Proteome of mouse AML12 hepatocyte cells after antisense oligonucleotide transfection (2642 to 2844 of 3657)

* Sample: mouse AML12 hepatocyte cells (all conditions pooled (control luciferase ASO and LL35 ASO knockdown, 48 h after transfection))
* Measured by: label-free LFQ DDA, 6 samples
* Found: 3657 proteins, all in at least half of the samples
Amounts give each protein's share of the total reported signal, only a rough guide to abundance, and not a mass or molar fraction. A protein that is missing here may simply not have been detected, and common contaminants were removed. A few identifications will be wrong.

Ribonuclease T2-B (Rnaset2b/Rnaset2a): 41 ppm; NADH dehydrogenase [ubiquinone] iron-sulfur protein 5 (Ndufs5): 40 ppm; COMM domain-containing protein 1 (Commd1): 40 ppm; Programmed cell death protein 2 (Pdcd2): 40 ppm; BRO1 domain-containing protein BROX (Brox): 40 ppm; Zinc finger protein 593 (Znf593): 40 ppm; Actin-related protein 2/3 complex subunit 5-like protein (Arpc5l): 40 ppm; Protein kinase C and casein kinase II substrate protein 3 (Pacsin3): 40 ppm; Nuclear pore complex protein Nup153 (Nup153): 40 ppm; Pleckstrin homology-like domain family B member 1 (Phldb1): 40 ppm; RNA-binding protein PNO1 (Pno1): 40 ppm; Protein KRI1 homolog (Kri1): 40 ppm; Something about silencing protein 10 (Utp3): 40 ppm; Ran-binding protein 10 (Ranbp10): 40 ppm; General transcription factor 3C polypeptide 4 (Gtf3c4): 40 ppm; Casein kinase I isoform gamma-2 (Csnk1g2/Csnk1g3/Csnk1g1): 40 ppm; Optineurin (Optn): 40 ppm; Zinc finger RNA-binding protein (Zfr): 40 ppm; Peroxisomal membrane protein PEX14 (Pex14): 40 ppm; DENN domain-containing protein 4C (Dennd4c): 40 ppm.
Protein PAT1 homolog 1 (Patl1): 40 ppm; Exocyst complex component 5 (Exoc5): 40 ppm; Stromal interaction molecule 2 (Stim2): 40 ppm; Ras GTPase-activating protein 1 (Rasa1): 40 ppm; A-kinase anchor protein 9 (Akap9): 40 ppm; DNA polymerase delta subunit 2 (Pold2): 40 ppm; Peptidyl-prolyl cis-trans isomerase FKBP5 (Fkbp5): 40 ppm; Large ribosomal subunit protein mL48 (Mrpl48): 40 ppm; Tyrosine-protein kinase Yes (Yes1): 40 ppm; Extended synaptotagmin-2 (Esyt2): 40 ppm; Nuclear factor 1 X-type (Nfix): 39 ppm; Omega-amidase NIT2 (Nit2): 39 ppm; CCR4-NOT transcription complex subunit 3 (Cnot3): 39 ppm; Zinc phosphodiesterase ELAC protein 2 (Elac2): 39 ppm; N-alpha-acetyltransferase 40 (Naa40): 39 ppm; WASH complex subunit 4 (Washc4): 39 ppm; Alpha-taxilin (Txlna): 39 ppm; Breast cancer anti-estrogen resistance protein 1 (Bcar1): 39 ppm; Interferon-inducible double-stranded RNA-dependent protein kinase activator A (Prkra): 39 ppm; CST complex subunit CTC1 (Ctc1): 39 ppm.
Cyclic AMP-dependent transcription factor ATF-2 (Atf2): 39 ppm; Nitric oxide-associated protein 1 (Noa1): 39 ppm; ARF GTPase-activating protein GIT1 (Git1): 39 ppm; Transcriptional repressor CTCF (Ctcf): 39 ppm; GRB10-interacting GYF protein 2 (Gigyf2): 39 ppm; ATP-dependent RNA helicase DHX29 (Dhx29): 39 ppm; Probable aminopeptidase NPEPL1 (Npepl1): 39 ppm; ADP-ribosylation factor-like protein 8B (Arl8b): 39 ppm; NADH dehydrogenase [ubiquinone] iron-sulfur protein 7, mitochondrial (Ndufs7): 39 ppm; Sphingolipid delta(4)-desaturase DES1 (Degs1): 39 ppm; Syntaxin-5 (Stx5): 39 ppm; tRNA methyltransferase 10 homolog C (Trmt10c): 39 ppm; Large ribosomal subunit protein mL64 (Gadd45gip1): 39 ppm; BRISC and BRCA1-A complex member 2 (Babam2): 39 ppm; Cyclin-dependent kinase 4 inhibitor B (Cdkn2b): 39 ppm; Protein PRRC1 (Prrc1): 39 ppm; Lysine-rich nucleolar protein 1 (Knop1): 39 ppm; Quinone oxidoreductase-like protein 1 (Cryzl1): 39 ppm; Chaperone Ric-8A (Ric8a): 39 ppm; COMM domain-containing protein 9 (Commd9): 39 ppm.
Ceruloplasmin (Cp): 38 ppm; SWI/SNF-related matrix-associated actin-dependent regulator of chromatin subfamily D member 1 (Smarcd1): 38 ppm; Probable ATP-dependent RNA helicase DDX41 (Ddx41): 38 ppm; Dephospho-CoA kinase domain-containing protein (Dcakd): 38 ppm; Growth factor receptor-bound protein 7 (Grb7): 38 ppm; Centrin-2 (Cetn2): 38 ppm; tRNA (adenine(58)-N(1))-methyltransferase non-catalytic subunit TRM6 (Trmt6): 38 ppm; Deubiquitinating protein VCPIP1 (Vcpip1): 38 ppm; Anaphase-promoting complex subunit 4 (Anapc4): 38 ppm; Signal recognition particle receptor subunit alpha (Srpra): 38 ppm; Mitochondrial Rho GTPase 1 (Rhot1): 38 ppm; Leucine-rich repeat-containing protein 20 (Lrrc20): 38 ppm; Integrin beta-4 (Itgb4): 38 ppm; Rab3 GTPase-activating protein non-catalytic subunit (Rab3gap2): 38 ppm; Protein canopy homolog 3 (Cnpy3): 38 ppm; Opioid growth factor receptor (Ogfr): 38 ppm; General transcription factor 3C polypeptide 1 (Gtf3c1): 38 ppm; Thyroid hormone receptor interactor 11 (Trip11): 38 ppm; Specifically androgen-regulated gene protein (Sarg): 38 ppm; Protein arginine methyltransferase NDUFAF7, mitochondrial (Ndufaf7): 38 ppm.
Neuronal membrane glycoprotein M6-b (Gpm6b): 38 ppm; Density-regulated protein (Denr): 38 ppm; Protein DDI1 homolog 2 (Ddi2): 38 ppm; Twinfilin-2 (Twf2): 38 ppm; tRNA (34-2'-O)-methyltransferase regulator WDR6 (Wdr6): 38 ppm; Zinc finger protein 185 (Zfp185): 37 ppm; Ubiquitin-like-conjugating enzyme ATG3 (Atg3): 37 ppm; Protein strawberry notch homolog 1 (Sbno1): 37 ppm; C-Jun-amino-terminal kinase-interacting protein 4 (Spag9): 37 ppm; Vesicle transport through interaction with t-SNAREs homolog 1B (Vti1b): 37 ppm; Large ribosomal subunit protein uL22m (Mrpl22): 37 ppm; Processing of precursor 1, ribonuclease P/MRP family, (S. cerevisiae) (Pop1): 37 ppm; Flotillin-1 (Flot1): 37 ppm; DNA-directed RNA polymerase II subunit RPB4 (Polr2d): 37 ppm; Ubiquitin-conjugating enzyme E2 G1 (Ube2g1): 37 ppm; RAC-alpha serine/threonine-protein kinase (Akt1): 37 ppm; LIM domain-containing protein 1 (Limd1): 37 ppm; Caspase recruitment domain-containing protein 19 (Card19): 37 ppm; ATP-dependent RNA helicase DDX50 (Ddx50): 37 ppm; Cytoplasmic tRNA 2-thiolation protein 2 (Ctu2): 37 ppm.
ADP-ribosylation factor-like protein 2 (Arl2): 37 ppm; U3 small nucleolar RNA-associated protein 6 homolog (Utp6): 37 ppm; N-acetylglucosamine-6-phosphate deacetylase (Amdhd2): 37 ppm; La-related protein 4B (Larp4b): 37 ppm; F-actin-uncapping protein LRRC16A (Carmil1): 37 ppm; Serine palmitoyltransferase 2 (Sptlc2): 37 ppm; High mobility group protein HMGI-C (Hmga2): 37 ppm; Inhibitor of nuclear factor kappa-B kinase subunit beta (Ikbkb): 37 ppm; Syntaxin-binding protein 1 (Stxbp1): 37 ppm; Dihydroorotate dehydrogenase (quinone), mitochondrial (Dhodh): 37 ppm; Hepatoma-derived growth factor-related protein 2 (Hdgfl2): 37 ppm; General transcription factor IIF subunit 1 (Gtf2f1): 37 ppm; NPC intracellular cholesterol transporter 1 (Npc1): 36 ppm; Remodeling and spacing factor 1 (Rsf1): 36 ppm; Small ribosomal subunit protein bS16m (Mrps16): 36 ppm; WW domain-containing adapter protein with coiled-coil (Wac): 36 ppm; Zinc finger protein 638 (Znf638): 36 ppm; Serine/threonine-protein kinase N2 (Pkn2): 36 ppm; ATP-dependent RNA helicase SUPV3L1, mitochondrial (Supv3l1): 36 ppm; Large ribosomal subunit protein mL39 (Mrpl39): 36 ppm.
ATP-binding cassette sub-family C member 3 (Abcc3): 36 ppm; RNA binding protein fox-1 homolog 2 (Rbfox2/Rbfox1): 36 ppm; Polypeptide N-acetylgalactosaminyltransferase 1 (Galnt1): 36 ppm; Kinesin-like protein KIF23 (Kif23): 36 ppm; Endonuclease domain-containing 1 protein (Endod1): 36 ppm; Tax1-binding protein 1 homolog (Tax1bp1): 36 ppm; Periodic tryptophan protein 2 homolog (Pwp2): 36 ppm; Eukaryotic translation initiation factor 4E transporter (Eif4enif1): 36 ppm; CCR4-NOT transcription complex subunit 7 (Cnot7): 36 ppm; WD repeat-containing protein 11 (Wdr11): 36 ppm; Rac GTPase-activating protein 1 (Racgap1): 36 ppm; Cullin-4A (Cul4a): 36 ppm; Choline kinase alpha (Chka): 36 ppm; RUN and FYVE domain-containing protein 1 (Rufy1): 36 ppm; Proteasome activator complex subunit 4 (Psme4): 36 ppm; Protein MON2 homolog (Mon2): 36 ppm; Peptidyl-prolyl cis-trans isomerase H (Ppih): 36 ppm; Protein PALS2 (Pals2): 36 ppm; Endoplasmic reticulum aminopeptidase 1 (Erap1): 36 ppm; Glucose-induced degradation protein 8 homolog (Gid8): 36 ppm.
Eukaryotic translation elongation factor 1 epsilon-1 (Eef1e1): 36 ppm; Kinesin-like protein KIF2A (Kif2a): 36 ppm; Coiled-coil domain-containing protein 12 (Ccdc12): 36 ppm; Solute carrier family 4 (anion exchanger), member 1, adaptor protein (Slc4a1ap): 36 ppm; STAM-binding protein (Stambp): 36 ppm; GRIP and coiled-coil domain-containing protein 2 (Gcc2): 36 ppm; Long-chain-fatty-acid--CoA ligase 1 (Acsl1): 36 ppm; Probable ATP-dependent RNA helicase DDX27 (Ddx27): 36 ppm; Set1/Ash2 histone methyltransferase complex subunit ASH2 (Ash2l): 36 ppm; 2',5'-phosphodiesterase 12 (Pde12): 35 ppm; Epidermal growth factor receptor substrate 15 (Eps15): 35 ppm; Condensin complex subunit 2 (Ncaph): 35 ppm; Syntaxin-4 (Stx4): 35 ppm; FK506-binding protein 15 (Fkbp15): 35 ppm; Heterogeneous nuclear ribonucleoprotein H3 (Hnrnph3): 35 ppm; Transcriptional regulator QRICH1 (Qrich1): 35 ppm; Protocadherin 1 (Pcdh1): 35 ppm; Sorbin and SH3 domain-containing protein 1 (Sorbs1): 35 ppm; DNA-directed RNA polymerase (Polr3a): 35 ppm; Ribonuclease P protein subunit p38 (Rpp38): 35 ppm.
E3 ubiquitin-protein ligase TRIM56 (Trim56): 35 ppm; Cleavage and polyadenylation specificity factor subunit 2 (Cpsf2): 35 ppm; DNA-directed RNA polymerase I subunit RPA2 (Polr1b): 35 ppm; TBC1 domain family member 17 (Tbc1d17): 35 ppm; Phosphatidate cytidylyltransferase, mitochondrial (Tamm41): 35 ppm; Calcium/calmodulin-dependent protein kinase type II subunit delta (Camk2d): 35 ppm; Protein SHQ1 homolog (Shq1): 35 ppm; Small ribosomal subunit protein bS6m (Mrps6): 35 ppm; Sulfotransferase 1C2 (Sult1c2): 35 ppm; Protein S100-A4 (S100a4): 35 ppm; Broad substrate specificity ATP-binding cassette transporter ABCG2 (Abcg2): 35 ppm; tRNA (guanine(27)-N(2))-dimethyltransferase (Trmt1l): 35 ppm; Cytochrome c oxidase subunit 7C, mitochondrial (Cox7c): 35 ppm; Bis(5'-adenosyl)-triphosphatase enpp4 (Enpp4): 35 ppm; Transmembrane protein 214 (Tmem214): 35 ppm; ATP synthase F(0) complex subunit e, mitochondrial (Atp5me): 35 ppm; Protein HGH1 homolog (Hgh1): 35 ppm; ADP-ribosylhydrolase ARH3 (Adprs): 35 ppm; Heparan-alpha-glucosaminide N-acetyltransferase (Hgsnat): 35 ppm; Threonine--tRNA ligase 2, cytoplasmic (Tars3): 35 ppm.
PH and SEC7 domain-containing protein 3 (Psd3): 35 ppm; Protein XRP2 (Rp2): 35 ppm; Syntaxin-8 (Stx8): 35 ppm; Lysosomal acid lipase/cholesteryl ester hydrolase (Lipa): 35 ppm; RNA-binding protein 14 (Gm21992): 34 ppm; Histone-lysine N-methyltransferase EHMT2 (Ehmt2): 34 ppm; Collagen alpha-1(IV) chain (Col4a1): 34 ppm; ADP-ribosylation factor-like protein 6 (Arl6): 34 ppm; Adenosine 5'-monophosphoramidase HINT2 (Hint2): 34 ppm; Rab GTPase-activating protein 1 (Rabgap1): 34 ppm; Trimethyllysine dioxygenase, mitochondrial (Tmlhe): 34 ppm; Ras-related protein Rab-38 (Rab38): 34 ppm; Lysosomal acid glucosylceramidase (Gba1): 34 ppm; Casein kinase I isoform delta (Csnk1d): 34 ppm; RNA-binding protein 28 (Rbm28): 34 ppm; Striatin-4 (Strn4): 34 ppm; Small ribosomal subunit protein mS23 (Mrps23): 34 ppm; Ras-related GTP-binding protein C (Rragc/Rragd): 34 ppm; Lipase maturation factor 2 (Lmf2): 34 ppm; Fos-related antigen 1 (Fosl1): 34 ppm.
Heat shock 70 kDa protein 13 (Hspa13): 34 ppm; Formin-binding protein 1-like (Fnbp1l): 34 ppm; Leucine zipper transcription factor-like protein 1 (Lztfl1): 34 ppm.